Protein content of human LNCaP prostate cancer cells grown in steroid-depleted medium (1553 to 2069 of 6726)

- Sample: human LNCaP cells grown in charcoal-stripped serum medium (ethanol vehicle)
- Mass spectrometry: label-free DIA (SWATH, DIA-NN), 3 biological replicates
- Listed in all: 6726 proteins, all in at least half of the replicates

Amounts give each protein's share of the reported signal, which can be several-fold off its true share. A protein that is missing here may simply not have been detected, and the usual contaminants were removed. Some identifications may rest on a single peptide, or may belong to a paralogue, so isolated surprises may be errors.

rank,gene_name,protein_name,amount (ppm)
1553,LPP,Lipoma-preferred partner,110
1554,PAIP1,Polyadenylate-binding protein-interacting protein 1,110
1555,OXSR1,Serine/threonine-protein kinase OSR1,110
1556,SEC23IP,SEC23-interacting protein,110
1557,CDK4,Cyclin-dependent kinase 4,110
1558,NIBAN2,Protein Niban 2,110
1559,WDR13,WD repeat-containing protein 13,110
1560,CORO1B,Coronin-1B,110
1561,PPP1R14B,Protein phosphatase 1 regulatory subunit 14B,110
1562,TIMM23,Mitochondrial import inner membrane translocase subunit Tim23,110
1563,PRKAR1A,cAMP-dependent protein kinase type I-alpha regulatory subunit,110
1564,SNX1,Sorting nexin-1,110
1565,ANKHD1,Ankyrin repeat and KH domain-containing protein 1,110
1566,NCBP2,Nuclear cap-binding protein subunit 2,110
1567,SP9,Transcription factor Sp9,110
1568,COPS7A,COP9 signalosome complex subunit 7a,110
1569,EPCAM,Epithelial cell adhesion molecule,110
1570,ATPAF1,ATP synthase mitochondrial F1 complex assembly factor 1,110
1571,RTCA,RNA 3'-terminal phosphate cyclase,110
1572,SDSL,Serine dehydratase-like,110
1573,PON2,Serum paraoxonase/arylesterase 2,110
1574,NEK9,Serine/threonine-protein kinase Nek9,110
1575,EBNA1BP2,Probable rRNA-processing protein EBP2,110
1576,NRDC,Nardilysin,110
1577,OGA,Protein O-GlcNAcase,110
1578,CTBP1,C-terminal-binding protein 1,110
1579,CD2AP,CD2-associated protein,110
1580,PLD3,5'-3' exonuclease PLD3,110
1581,CASP6,Caspase-6,110
1582,FAM120A,Constitutive coactivator of PPAR-gamma-like protein 1,110
1583,MRPS34,Small ribosomal subunit protein mS34,110
1584,RMDN3,Regulator of microtubule dynamics protein 3,110
1585,FUBP3,Far upstream element-binding protein 3,110
1586,CERS2,Ceramide synthase 2,110
1587,POLR1C,DNA-directed RNA polymerases I and III subunit RPAC1,110
1588,NLE1,Notchless protein homolog 1,110
1589,BPHL,Serine hydrolase BPHL,110
1590,FTO,Alpha-ketoglutarate-dependent dioxygenase FTO,110
1591,NDUFB9,NADH dehydrogenase [ubiquinone] 1 beta subcomplex subunit 9,110
1592,WDR43,WD repeat-containing protein 43,110
1593,TFB2M,"Dimethyladenosine transferase 2, mitochondrial",110
1594,PPP2CA,Serine/threonine-protein phosphatase 2A catalytic subunit alpha isoform,110
1595,TSN,Translin,110
1596,TK1,"Thymidine kinase, cytosolic",110
1597,PPME1,Protein phosphatase methylesterase 1,110
1598,UBE2D1,Ubiquitin-conjugating enzyme E2 D1,110
1599,THUMPD1,THUMP domain-containing protein 1,110
1600,QDPR,Dihydropteridine reductase,110
1601,SMCHD1,Structural maintenance of chromosomes flexible hinge domain-containing protein 1,110
1602,IST1,IST1 homolog,110
1603,NDUFS7,"NADH dehydrogenase [ubiquinone] iron-sulfur protein 7, mitochondrial",110
1604,IPO4,Importin-4,110
1605,UQCRB,Cytochrome b-c1 complex subunit 7,110
1606,EXOSC8,Exosome complex component RRP43,110
1607,SCO1,"Protein SCO1 homolog, mitochondrial",110
1608,SCARB2,Lysosome membrane protein 2,110
1609,MRPL50,Large ribosomal subunit protein mL50,110
1610,CEPT1,Choline/ethanolaminephosphotransferase 1,110
1611,NT5C2,Cytosolic purine 5'-nucleotidase,110
1612,LAMTOR3,Ragulator complex protein LAMTOR3,110
1613,ECPAS,Proteasome adapter and scaffold protein ECM29,110
1614,SH3GLB2,Endophilin-B2,110
1615,DNPH1,5-hydroxymethyl-dUMP N-hydrolase,110
1616,DBI,Acyl-CoA-binding protein,110
1617,GALE,UDP-glucose 4-epimerase,110
1618,COLGALT1,Procollagen galactosyltransferase 1,110
1619,DUSP3,Dual specificity protein phosphatase 3,110
1620,POLR2L,"DNA-directed RNA polymerases I, II, and III subunit RPABC5",110
1621,GUSB,Beta-glucuronidase,110
1622,RHOT2,Mitochondrial Rho GTPase 2,110
1623,SIGMAR1,Sigma non-opioid intracellular receptor 1,110
1624,SNX12,Sorting nexin-12,110
1625,BRIX1,Ribosome biogenesis protein BRX1 homolog,110
1626,RAB33B,Ras-related protein Rab-33B,110
1627,NDUFC2,NADH dehydrogenase [ubiquinone] 1 subunit C2,110
1628,UBLCP1,Ubiquitin-like domain-containing CTD phosphatase 1,110
1629,EARS2,"Nondiscriminating glutamyl-tRNA synthetase EARS2, mitochondrial",110
1630,BCCIP,BRCA2 and CDKN1A-interacting protein,110
1631,PCF11,Pre-mRNA cleavage complex 2 protein Pcf11,110
1632,COA3,"Cytochrome c oxidase assembly factor 3 homolog, mitochondrial",110
1633,AUH,"Methylglutaconyl-CoA hydratase, mitochondrial",110
1634,GALNT2,Polypeptide N-acetylgalactosaminyltransferase 2,110
1635,GBE1,"1,4-alpha-glucan-branching enzyme",110
1636,SUMF2,Inactive C-alpha-formylglycine-generating enzyme 2,110
1637,RANBP2,E3 SUMO-protein ligase RanBP2,110
1638,ABCF3,ATP-binding cassette sub-family F member 3,110
1639,SCAMP1,Secretory carrier-associated membrane protein 1,110
1640,ATP6V1H,V-type proton ATPase subunit H,110
1641,SCAMP3,Secretory carrier-associated membrane protein 3,110
1642,MRPL53,Large ribosomal subunit protein mL53,110
1643,COPS8,COP9 signalosome complex subunit 8,110
1644,WDR18,WD repeat-containing protein 18,110
1645,SACM1L,Phosphatidylinositol-3-phosphatase SAC1,110
1646,POTEB/POTEB3/POTEF/…,POTE ankyrin domain family member B,110
1647,HARS2,"Histidine--tRNA ligase, mitochondrial",110
1648,SART3,"Spliceosome associated factor 3, U4/U6 recycling protein",110
1649,NDUFAF2,NADH dehydrogenase [ubiquinone] 1 alpha subcomplex assembly factor 2,110
1650,SLC1A5,Neutral amino acid transporter B(0),110
1651,CFAP20,Cilia- and flagella-associated protein 20,110
1652,MOB1B/MOB1A,MOB kinase activator 1B,110
1653,FAM50A,Protein FAM50A,110
1654,DYNC1LI1,Cytoplasmic dynein 1 light intermediate chain 1,110
1655,SEC63,Translocation protein SEC63 homolog,100
1656,UBTF,Nucleolar transcription factor 1,100
1657,MBOAT7,Membrane-bound acylglycerophosphatidylinositol O-acyltransferase MBOAT7,100
1658,NUBP2,Cytosolic Fe-S cluster assembly factor NUBP2,100
1659,PDLIM1,PDZ and LIM domain protein 1,100
1660,MMAB,Corrinoid adenosyltransferase MMAB,100
1661,DCTN1,Dynactin subunit 1,100
1662,DRG1,Developmentally-regulated GTP-binding protein 1,100
1663,MRTO4,mRNA turnover protein 4 homolog,100
1664,NUP37,Nucleoporin Nup37,100
1665,UCHL5,Ubiquitin carboxyl-terminal hydrolase isozyme L5,100
1666,SCAMP4,Secretory carrier-associated membrane protein 4,100
1667,TSR1,Pre-rRNA-processing protein TSR1 homolog,100
1668,SPR,Sepiapterin reductase,100
1669,CLNS1A,Methylosome subunit pICln,100
1670,SARS2,"Serine--tRNA ligase, mitochondrial",100
1671,ABHD14B,Putative protein-lysine deacylase ABHD14B,100
1672,MAPRE3,Microtubule-associated protein RP/EB family member 3,100
1673,RBM10,RNA-binding protein 10,100
1674,CBX1,Chromobox protein homolog 1,100
1675,RPUSD3,Mitochondrial mRNA pseudouridine synthase RPUSD3,100
1676,NUP107,Nuclear pore complex protein Nup107,100
1677,TMEM123,Porimin,100
1678,NTMT1,N-terminal Xaa-Pro-Lys N-methyltransferase 1,100
1679,NUP98,Nuclear pore complex protein Nup98-Nup96,100
1680,BOP1,Ribosome biogenesis protein BOP1,100
1681,U2SURP,U2 snRNP-associated SURP motif-containing protein,100
1682,CCDC47,PAT complex subunit CCDC47,100
1683,ALG8,"Dolichyl pyrophosphate Glc1Man9GlcNAc2 alpha-1,3-glucosyltransferase",100
1684,RABGGTB,Geranylgeranyl transferase type-2 subunit beta,100
1685,CTPS2,CTP synthase 2,100
1686,AP2A2,AP-2 complex subunit alpha-2,100
1687,PREB,Guanine nucleotide-exchange factor SEC12,100
1688,GET4,Golgi to ER traffic protein 4 homolog,100
1689,IDI1,Isopentenyl-diphosphate Delta-isomerase 1,100
1690,UBE2Z,Ubiquitin-conjugating enzyme E2 Z,100
1691,NDC1,Nucleoporin NDC1,100
1692,MRPL18,Large ribosomal subunit protein uL18m,100
1693,FKBP5,Peptidyl-prolyl cis-trans isomerase FKBP5,100
1694,DYNLRB1,Dynein light chain roadblock-type 1,100
1695,DAD1,Dolichyl-diphosphooligosaccharide--protein glycosyltransferase subunit DAD1,100
1696,TYMS,Thymidylate synthase,100
1697,PPM1A,Protein phosphatase 1A,100
1698,STEAP1,STEAP1 protein,100
1699,NAA50,N-alpha-acetyltransferase 50,100
1700,CCDC51,Mitochondrial potassium channel,100
1701,SNX5,Sorting nexin-5,100
1702,HAX1,HCLS1-associated protein X-1,100
1703,SMNDC1,Survival of motor neuron-related-splicing factor 30,100
1704,DECR2,"Peroxisomal 2,4-dienoyl-CoA reductase [(3E)-enoyl-CoA-producing]",100
1705,EMC1,ER membrane protein complex subunit 1,100
1706,PTBP3,Polypyrimidine tract-binding protein 3,100
1707,NCOA5,Nuclear receptor coactivator 5,100
1708,PRRC2A,Protein PRRC2A,100
1709,HEXA,Beta-hexosaminidase subunit alpha,100
1710,ECI2,Enoyl-CoA delta isomerase 2,100
1711,EXOSC4,Exosome complex component RRP41,100
1712,STAU1,Double-stranded RNA-binding protein Staufen homolog 1,100
1713,MYCL/MYCLP1,Protein L-Myc,100
1714,AAAS,Aladin,100
1715,SYAP1,Synapse-associated protein 1,100
1716,RFC1,Replication factor C subunit 1,100
1717,IQGAP2,Ras GTPase-activating-like protein IQGAP2,100
1718,CLTB,Clathrin light chain B,100
1719,NADK2,"NAD kinase 2, mitochondrial",100
1720,LSM14A,Protein LSM14 homolog A,100
1721,MRPL47,Large ribosomal subunit protein uL29m,100
1722,HNRNPH3,Heterogeneous nuclear ribonucleoprotein H3,100
1723,NAPRT,Nicotinate phosphoribosyltransferase,100
1724,CHPT1,Cholinephosphotransferase 1,100
1725,MRPL37,Large ribosomal subunit protein mL37,100
1726,MIA3,Transport and Golgi organization protein 1 homolog,100
1727,ACAT2,"Acetyl-CoA acetyltransferase, cytosolic",100
1728,EIF1,Eukaryotic translation initiation factor 1,100
1729,USP10,Ubiquitin carboxyl-terminal hydrolase 10,100
1730,LAD1,Ladinin-1,100
1731,SDAD1,Protein SDA1 homolog,100
1732,TUBAL3,Tubulin alpha chain-like 3,100
1733,SMARCC2,SWI/SNF complex subunit SMARCC2,100
1734,CCS,Copper chaperone for superoxide dismutase,100
1735,LSG1,Large subunit GTPase 1 homolog,100
1736,NUBP1,Cytosolic Fe-S cluster assembly factor NUBP1,100
1737,PABPN1,Polyadenylate-binding protein 2,100
1738,CHMP1B,Charged multivesicular body protein 1b,100
1739,CHLSN,Protein cholesin,100
1740,CYB5B,Cytochrome b5 type B,100
1741,DBNL,Drebrin-like protein,100
1742,SRP19,Signal recognition particle 19 kDa protein,100
1743,DDX24,ATP-dependent RNA helicase DDX24,100
1744,CAMK2D,Calcium/calmodulin-dependent protein kinase type II subunit delta,100
1745,NT5DC1,5'-nucleotidase domain-containing protein 1,99
1746,DDX27,Probable ATP-dependent RNA helicase DDX27,99
1747,KIFBP,KIF-binding protein,99
1748,EDC4,Enhancer of mRNA-decapping protein 4,99
1749,OGT,UDP-N-acetylglucosamine--peptide N-acetylglucosaminyltransferase 110 kDa subunit,99
1750,LONP2,"Lon protease homolog 2, peroxisomal",99
1751,MRPL14,Large ribosomal subunit protein uL14m,99
1752,ZRANB2,Zinc finger Ran-binding domain-containing protein 2,99
1753,ECHDC3,"Enoyl-CoA hydratase domain-containing protein 3, mitochondrial",99
1754,MTREX,Exosome RNA helicase MTR4,99
1755,ENO2,Gamma-enolase,99
1756,ALDH4A1,"Delta-1-pyrroline-5-carboxylate dehydrogenase, mitochondrial",99
1757,SSR3,Translocon-associated protein subunit gamma,99
1758,CALD1,Caldesmon,99
1759,MAN2C1,Alpha-mannosidase 2C1,99
1760,COPS3,COP9 signalosome complex subunit 3,98
1761,EIF2B3,Translation initiation factor eIF2B subunit gamma,98
1762,CDC5L,Cell division cycle 5-like protein,98
1763,SMAP,Small acidic protein,98
1764,GOLM2,Protein GOLM2,98
1765,MRPL22,Large ribosomal subunit protein uL22m,98
1766,TPM2,Tropomyosin beta chain,98
1767,NOP16,Nucleolar protein 16,98
1768,CNOT7,CCR4-NOT transcription complex subunit 7,98
1769,AHNAK,Neuroblast differentiation-associated protein AHNAK,98
1770,PTDSS1,Phosphatidylserine synthase 1,98
1771,NFS1,Cysteine desulfurase,97
1772,PYM1,Partner of Y14 and mago,97
1773,KDM3B,Lysine-specific demethylase 3B,97
1774,BRI3BP,BRI3-binding protein,97
1775,SLC30A7,Zinc transporter 7,97
1776,MRPS27,Small ribosomal subunit protein mS27,97
1777,FHIP2A,FHF complex subunit HOOK interacting protein 2A,97
1778,HIKESHI,Protein Hikeshi,97
1779,TTC1,Tetratricopeptide repeat protein 1,97
1780,FTSJ3,pre-rRNA 2'-O-ribose RNA methyltransferase FTSJ3,97
1781,PGLS,6-phosphogluconolactonase,97
1782,BYSL,Bystin,97
1783,PIN4,Peptidyl-prolyl cis-trans isomerase NIMA-interacting 4,97
1784,PSMD10,26S proteasome non-ATPase regulatory subunit 10,97
1785,NECAP1,Adaptin ear-binding coat-associated protein 1,97
1786,FDX1,"Adrenodoxin, mitochondrial",97
1787,TRNT1,"CCA tRNA nucleotidyltransferase 1, mitochondrial",97
1788,GSTZ1,Maleylacetoacetate isomerase,96
1789,PFAS,Phosphoribosylformylglycinamidine synthase,96
1790,TSPAN13,Tetraspanin-13,96
1791,ASS1,Argininosuccinate synthase,96
1792,LRRFIP1,Leucine-rich repeat flightless-interacting protein 1,96
1793,TES,Testin,96
1794,CLSTN1,Calsyntenin-1,96
1795,ERH,Enhancer of rudimentary homolog,96
1796,NUP50,Nuclear pore complex protein Nup50,96
1797,UBA6,Ubiquitin-like modifier-activating enzyme 6,96
1798,PCYT2,Ethanolamine-phosphate cytidylyltransferase,96
1799,NUP43,Nucleoporin Nup43,96
1800,DCUN1D1,DCN1-like protein 1,96
1801,GNL2,Nucleolar GTP-binding protein 2,96
1802,EI24,Etoposide-induced protein 2.4 homolog,96
1803,NXF1,Nuclear RNA export factor 1,96
1804,PPP6R3,Serine/threonine-protein phosphatase 6 regulatory subunit 3,96
1805,RTRAF,"RNA transcription, translation and transport factor protein",96
1806,GRB2,Growth factor receptor-bound protein 2,96
1807,UGGT1,UDP-glucose:glycoprotein glucosyltransferase 1,96
1808,MRPL15,Large ribosomal subunit protein uL15m,96
1809,EIF2B4,Translation initiation factor eIF2B subunit delta,96
1810,CCDC71,Coiled-coil domain-containing protein 71,96
1811,RAB8A,Ras-related protein Rab-8A,96
1812,YKT6,Synaptobrevin homolog YKT6,96
1813,DBN1,Drebrin,95
1814,STMN2,Stathmin-2,95
1815,MAVS,Mitochondrial antiviral-signaling protein,95
1816,SMARCD2,SWI/SNF-related matrix-associated actin-dependent regulator of chromatin subfamily D member 2,95
1817,ELMOD2,ELMO domain-containing protein 2,95
1818,PMPCA,Mitochondrial-processing peptidase subunit alpha,95
1819,ADPRS,ADP-ribosylhydrolase ARH3,95
1820,CDK11B,Cyclin-dependent kinase 11B,95
1821,NUP155,Nuclear pore complex protein Nup155,95
1822,POLR2E,"DNA-directed RNA polymerases I, II, and III subunit RPABC1",95
1823,CNP,"2',3'-cyclic-nucleotide 3'-phosphodiesterase",95
1824,STIM1,Stromal interaction molecule 1,95
1825,GTF2A1,Transcription initiation factor IIA subunit 1,94
1826,NDRG1,Protein NDRG1,94
1827,DHX36,ATP-dependent DNA/RNA helicase DHX36,94
1828,PAM16,Mitochondrial import inner membrane translocase subunit TIM16,94
1829,ZC3HAV1,Zinc finger CCCH-type antiviral protein 1,94
1830,MRPL44,Large ribosomal subunit protein mL44,94
1831,GNPNAT1,Glucosamine 6-phosphate N-acetyltransferase,94
1832,DHX40,Probable ATP-dependent RNA helicase DHX40,94
1833,TMEM230,Transmembrane protein 230,94
1834,MRPS26,Small ribosomal subunit protein mS26,94
1835,MRPL27,Large ribosomal subunit protein bL27m,94
1836,BCKDHA,"2-oxoisovalerate dehydrogenase subunit alpha, mitochondrial",94
1837,LARS2,"Leucine--tRNA ligase, mitochondrial",93
1838,POLDIP3,Polymerase delta-interacting protein 3,93
1839,MRPS18B,Small ribosomal subunit protein mS40,93
1840,UNC45A,Protein unc-45 homolog A,93
1841,HEBP1,Heme-binding protein 1,93
1842,NENF,Neudesin,93
1843,UCK2,Uridine-cytidine kinase 2,93
1844,MRPL13,Large ribosomal subunit protein uL13m,93
1845,CDC73,Parafibromin,93
1846,EMC3,ER membrane protein complex subunit 3,93
1847,MACROH2A2,Core histone macro-H2A.2,93
1848,COPS5,COP9 signalosome complex subunit 5,93
1849,DYNC1LI2,Cytoplasmic dynein 1 light intermediate chain 2,93
1850,FAM136A,Protein FAM136A,93
1851,NUP214,Nuclear pore complex protein Nup214,93
1852,CTNNA2,Catenin alpha-2,93
1853,SLC25A33,Solute carrier family 25 member 33,93
1854,SRXN1,Sulfiredoxin-1,93
1855,LANCL1,Glutathione S-transferase LANCL1,93
1856,TMCO1,Calcium load-activated calcium channel,93
1857,HOXB13,Homeobox protein Hox-B13,92
1858,GSTK1,Glutathione S-transferase kappa 1,92
1859,NIPSNAP3A,Protein NipSnap homolog 3A,92
1860,COA6,Cytochrome c oxidase assembly factor 6 homolog,92
1861,TRUB1,Pseudouridylate synthase TRUB1,92
1862,DRG2,Developmentally-regulated GTP-binding protein 2,92
1863,EIF2B5,Translation initiation factor eIF2B subunit epsilon,92
1864,SNRPC,U1 small nuclear ribonucleoprotein C,92
1865,SMG6,Telomerase-binding protein EST1A,92
1866,TOR1AIP1,Torsin-1A-interacting protein 1,92
1867,COX7C,"Cytochrome c oxidase subunit 7C, mitochondrial",92
1868,PAF1,RNA polymerase II-associated factor 1 homolog,92
1869,UFC1,Ubiquitin-fold modifier-conjugating enzyme 1,92
1870,HSPA4L,Heat shock 70 kDa protein 4L,92
1871,SPCS2,Signal peptidase complex subunit 2,91
1872,ISOC1,Isochorismatase domain-containing protein 1,91
1873,C19orf53,Leydig cell tumor 10 kDa protein homolog,91
1874,NUCB1,Nucleobindin-1,91
1875,WBP11,WW domain-binding protein 11,91
1876,TRMT10C,tRNA methyltransferase 10 homolog C,91
1877,NDUFB7,NADH dehydrogenase [ubiquinone] 1 beta subcomplex subunit 7,91
1878,ATP6AP1,V-type proton ATPase subunit S1,91
1879,TBRG4,FAST kinase domain-containing protein 4,91
1880,POLR2F,"DNA-directed RNA polymerases I, II, and III subunit RPABC2",91
1881,DPYSL3,Dihydropyrimidinase-related protein 3,91
1882,SCPEP1,Retinoid-inducible serine carboxypeptidase,91
1883,WNK1,Serine/threonine-protein kinase WNK1,91
1884,GCA,Grancalcin,91
1885,SERF2,Small EDRK-rich factor 2,91
1886,DDI2,Protein DDI1 homolog 2,91
1887,HEATR1,HEAT repeat-containing protein 1,91
1888,TMX3,Protein disulfide-isomerase TMX3,91
1889,OVCA2,Esterase OVCA2,91
1890,USP39,Ubiquitin carboxyl-terminal hydrolase 39,91
1891,NOB1,RNA-binding protein NOB1,91
1892,ACO1,Cytoplasmic aconitate hydratase,91
1893,SIL1,Nucleotide exchange factor SIL1,91
1894,VAPB,Vesicle-associated membrane protein-associated protein B/C,90
1895,GCLM,Glutamate--cysteine ligase regulatory subunit,90
1896,PLOD1,"Procollagen-lysine,2-oxoglutarate 5-dioxygenase 1",90
1897,NDUFB5,"NADH dehydrogenase [ubiquinone] 1 beta subcomplex subunit 5, mitochondrial",90
1898,C8orf82,UPF0598 protein C8orf82,90
1899,CMAS,N-acylneuraminate cytidylyltransferase,90
1900,DDX18,ATP-dependent RNA helicase DDX18,90
1901,SCARB1,Scavenger receptor class B member 1,90
1902,NUDT2,Bis(5'-nucleosyl)-tetraphosphatase [asymmetrical],90
1903,AIDA,"Axin interactor, dorsalization-associated protein",90
1904,CYFIP1,Cytoplasmic FMR1-interacting protein 1,90
1905,CCDC86,Coiled-coil domain-containing protein 86,90
1906,SF3B6,Splicing factor 3B subunit 6,89
1907,SLC12A7,Solute carrier family 12 member 7,89
1908,COQ6,"Ubiquinone biosynthesis monooxygenase COQ6, mitochondrial",89
1909,LYRM7,Complex III assembly factor LYRM7,89
1910,DNAJB11,DnaJ homolog subfamily B member 11,89
1911,CSTF1,Cleavage stimulation factor subunit 1,89
1912,TUBGCP4,Gamma-tubulin complex component 4,89
1913,MRPS33,Small ribosomal subunit protein mS33,89
1914,TMED5,Transmembrane emp24 domain-containing protein 5,89
1915,RTF1,RNA polymerase-associated protein RTF1 homolog,89
1916,CNBP,CCHC-type zinc finger nucleic acid binding protein,89
1917,ACTBL2,Beta-actin-like protein 2,89
1918,OSTF1,Osteoclast-stimulating factor 1,89
1919,ME1,NADP-dependent malic enzyme,89
1920,DNMT1,DNA (cytosine-5)-methyltransferase 1,89
1921,CLN5,Bis(monoacylglycero)phosphate synthase CLN5,89
1922,ACOT9,"Acyl-coenzyme A thioesterase 9, mitochondrial",89
1923,PRPF31,U4/U6 small nuclear ribonucleoprotein Prp31,89
1924,MTCH1,Mitochondrial carrier homolog 1,89
1925,MTPN,Myotrophin,88
1926,TMEM165,Putative divalent cation/proton antiporter TMEM165,88
1927,HCCS,Holocytochrome c-type synthase,88
1928,MAPK14,Mitogen-activated protein kinase 14,88
1929,DDX54,ATP-dependent RNA helicase DDX54,88
1930,NDRG2,Protein NDRG2,88
1931,TRA2A,Transformer-2 protein homolog alpha,88
1932,DDX47,Probable ATP-dependent RNA helicase DDX47,88
1933,CSNK1A1,Casein kinase I isoform alpha,88
1934,LSM12,Protein LSM12,88
1935,SLC16A1,Monocarboxylate transporter 1,88
1936,LGMN,Legumain,88
1937,PSAP,Prosaposin,88
1938,RAB4A,Ras-related protein Rab-4A,88
1939,RBM17,Splicing factor 45,88
1940,DYNC1I2,Cytoplasmic dynein 1 intermediate chain 2,88
1941,MIX23,Protein MIX23,88
1942,RPS6KA1,Ribosomal protein S6 kinase alpha-1,88
1943,MRPS25,Small ribosomal subunit protein mS25,88
1944,BDH1,"D-beta-hydroxybutyrate dehydrogenase, mitochondrial",88
1945,PLBD2,Putative phospholipase B-like 2,88
1946,AKAP1,"A-kinase anchor protein 1, mitochondrial",88
1947,CREB1,Cyclic AMP-responsive element-binding protein 1,87
1948,LAS1L,Ribosomal biogenesis protein LAS1L,87
1949,ATP2B1,Plasma membrane calcium-transporting ATPase 1,87
1950,LRPAP1,Alpha-2-macroglobulin receptor-associated protein,87
1951,MRPL39,Large ribosomal subunit protein mL39,87
1952,PSMG2,Proteasome assembly chaperone 2,87
1953,CTSL,Procathepsin L,87
1954,SKIC8,Superkiller complex protein 8,87
1955,UNC119B,Protein unc-119 homolog B,87
1956,TMEM43,Transmembrane protein 43,87
1957,MRPS24,Small ribosomal subunit protein uS3m,87
1958,TBL2,Transducin beta-like protein 2,87
1959,PURB,Transcriptional regulator protein Pur-beta,87
1960,UBA2,SUMO-activating enzyme subunit 2,87
1961,DDX23,Probable ATP-dependent RNA helicase DDX23,86
1962,CUL4A,Cullin-4A,86
1963,GNAS,Guanine nucleotide-binding protein G(s) subunit alpha isoforms XLas,86
1964,DDX39A,ATP-dependent RNA helicase DDX39A,86
1965,TPD52L1,Tumor protein D53,86
1966,MRPS18A,Large ribosomal subunit protein mL66,86
1967,VMP1,Vacuole membrane protein 1,86
1968,HSPBP1,Hsp70-binding protein 1,86
1969,EPM2AIP1,EPM2A-interacting protein 1,86
1970,CAB39,Calcium-binding protein 39,86
1971,KCT2,Keratinocyte-associated transmembrane protein 2,86
1972,DNAJC13,DnaJ homolog subfamily C member 13,86
1973,MRPL46,Large ribosomal subunit protein mL46,86
1974,SEC24A,Protein transport protein Sec24A,86
1975,MRPL10,Large ribosomal subunit protein uL10m,86
1976,PEF1,Peflin,86
1977,SCFD1,Sec1 family domain-containing protein 1,86
1978,PREP,Prolyl endopeptidase,86
1979,MYCBP2,E3 ubiquitin-protein ligase MYCBP2,86
1980,PRKCD,Protein kinase C delta type,86
1981,GGH,Gamma-glutamyl hydrolase,86
1982,SEC62,Translocation protein SEC62,86
1983,HDHD2,Haloacid dehalogenase-like hydrolase domain-containing protein 2,86
1984,TBCD,Tubulin-specific chaperone D,85
1985,MYO5C,Unconventional myosin-Vc,85
1986,PDF,"Peptide deformylase, mitochondrial",85
1987,NAAA,N-acylethanolamine-hydrolyzing acid amidase,85
1988,PPP1R12A,Protein phosphatase 1 regulatory subunit 12A,85
1989,RPF2,Ribosome production factor 2 homolog,85
1990,NOP14,Nucleolar protein 14,85
1991,TRAPPC5,Trafficking protein particle complex subunit 5,85
1992,CUL2,Cullin-2,85
1993,PRPSAP2,Phosphoribosyl pyrophosphate synthase-associated protein 2,85
1994,ZFPL1,Zinc finger protein-like 1,85
1995,AADAT,"Kynurenine/alpha-aminoadipate aminotransferase, mitochondrial",85
1996,RAD21,Double-strand-break repair protein rad21 homolog,85
1997,GOLPH3,Golgi phosphoprotein 3,84
1998,NUCB2,Nucleobindin-2,84
1999,PPP6C,Serine/threonine-protein phosphatase 6 catalytic subunit,84
2000,DDX56,Probable ATP-dependent RNA helicase DDX56,84
2001,ALDH3A2,Aldehyde dehydrogenase family 3 member A2,84
2002,ABCD3,ATP-binding cassette sub-family D member 3,84
2003,EXOSC9,Exosome complex component RRP45,84
2004,TOMM34,Mitochondrial import receptor subunit TOM34,84
2005,MCAT,"Malonyl-CoA-acyl carrier protein transacylase, mitochondrial",84
2006,POLR1G,DNA-directed RNA polymerase I subunit RPA34,84
2007,SLC35B2,Adenosine 3'-phospho 5'-phosphosulfate transporter 1,84
2008,HDGFL2,Hepatoma-derived growth factor-related protein 2,84
2009,RPRD1A,Regulation of nuclear pre-mRNA domain-containing protein 1A,83
2010,RBM24,RNA-binding protein 24,83
2011,GLMN,Glomulin,83
2012,LENG9,Leukocyte receptor cluster member 9,83
2013,BAZ1B,Tyrosine-protein kinase BAZ1B,83
2014,ATP6V1D,V-type proton ATPase subunit D,83
2015,PRIM2,DNA primase large subunit,83
2016,HK2,Hexokinase-2,83
2017,ELAC2,Zinc phosphodiesterase ELAC protein 2,83
2018,DNAJC9,DnaJ homolog subfamily C member 9,83
2019,IFT27,Intraflagellar transport protein 27 homolog,83
2020,TMX4,Thioredoxin-related transmembrane protein 4,83
2021,PSMD5,26S proteasome non-ATPase regulatory subunit 5,83
2022,HLA-A,"HLA class I histocompatibility antigen, A alpha chain",83
2023,DNASE2,Deoxyribonuclease-2-alpha,83
2024,MRPS6,Small ribosomal subunit protein bS6m,83
2025,IRF2BPL,Probable E3 ubiquitin-protein ligase IRF2BPL,83
2026,LSM2,U6 snRNA-associated Sm-like protein LSm2,83
2027,DSP,Desmoplakin,83
2028,TXNL4A,Thioredoxin-like protein 4A,83
2029,CRYZ,Quinone oxidoreductase,83
2030,MRPS22,Small ribosomal subunit protein mS22,83
2031,PRMT3,Protein arginine N-methyltransferase 3,82
2032,NOC2L,Nucleolar complex protein 2 homolog,82
2033,UBA5,Ubiquitin-like modifier-activating enzyme 5,82
2034,UBL4A,Ubiquitin-like protein 4A,82
2035,DHRS1,Dehydrogenase/reductase SDR family member 1,82
2036,MRPL55,Large ribosomal subunit protein mL55,82
2037,ILVBL,2-hydroxyacyl-CoA lyase 2,82
2038,ABCC1,Multidrug resistance-associated protein 1,82
2039,CASP3,Caspase-3,82
2040,CDCP1,CUB domain-containing protein 1,82
2041,WDR82,WD repeat-containing protein 82,82
2042,PLPP1,Phospholipid phosphatase 1,82
2043,SRRM1,Serine/arginine repetitive matrix protein 1,81
2044,GOLGA3,Golgin subfamily A member 3,81
2045,HGS,Hepatocyte growth factor-regulated tyrosine kinase substrate,81
2046,UGP2,UTP--glucose-1-phosphate uridylyltransferase,81
2047,SCYL1,N-terminal kinase-like protein,81
2048,PELP1,"Proline-, glutamic acid- and leucine-rich protein 1",81
2049,PITRM1,"Presequence protease, mitochondrial",81
2050,UQCRQ,Cytochrome b-c1 complex subunit 8,81
2051,GSPT2,Eukaryotic peptide chain release factor GTP-binding subunit ERF3B,81
2052,NUP54,Nucleoporin p54,81
2053,CHMP1A,Charged multivesicular body protein 1a,81
2054,NME2P1,Putative nucleoside diphosphate kinase,81
2055,MRPS12,Small ribosomal subunit protein uS12m,81
2056,NR2C2AP,Nuclear receptor 2C2-associated protein,81
2057,DERL1,Derlin-1,81
2058,AP3D1,AP-3 complex subunit delta-1,80
2059,MRPL3,Large ribosomal subunit protein uL3m,80
2060,ECSIT,"Evolutionarily conserved signaling intermediate in Toll pathway, mitochondrial",80
2061,NOP53,Ribosome biogenesis protein NOP53,80
2062,GPT2,Alanine aminotransferase 2,80
2063,TMOD3,Tropomodulin-3,80
2064,CCDC6,Coiled-coil domain-containing protein 6,80
2065,HNRNPUL1,Heterogeneous nuclear ribonucleoprotein U-like protein 1,80
2066,MRPS10,Small ribosomal subunit protein uS10m,80
2067,MTARC2,Mitochondrial amidoxime reducing component 2,80
2068,TBCK,TBC domain-containing protein kinase-like protein,80
2069,SRSF10,Serine/arginine-rich splicing factor 10,80